# Gallus gallus Protein kinase domain-containing protein (PBK)

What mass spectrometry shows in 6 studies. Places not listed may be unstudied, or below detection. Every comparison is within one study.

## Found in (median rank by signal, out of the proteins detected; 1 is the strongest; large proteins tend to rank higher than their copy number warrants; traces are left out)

* bursa of Fabricius (Gallus gallus with Reticuloendotheliosis virus); rank 1600 of 5600 (1 study)
* DT40 cells; rank 1800 of 5100 (2 studies, 1600 to 1900)
* chondrogenic micromass culture; rank 2500 of 5900 (1 study)
* midbrain; rank 2600 of 5800 (1 study)

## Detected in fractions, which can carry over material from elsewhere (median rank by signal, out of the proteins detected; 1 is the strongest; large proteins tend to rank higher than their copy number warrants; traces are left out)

* DT40 cells, chromatin; rank 640 of 4200 (1 study)

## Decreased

* day 6 vs day 1 of chondrogenic culture, in chondrogenic micromass cultures from chicken embryonic limb bud chondroprogenitor cells: 5.2× (n=3)

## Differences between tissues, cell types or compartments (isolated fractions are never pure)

* migrasomes (trypsin) vs cell body, in Gallus gallus embryo cells: 1.6× higher (n=2)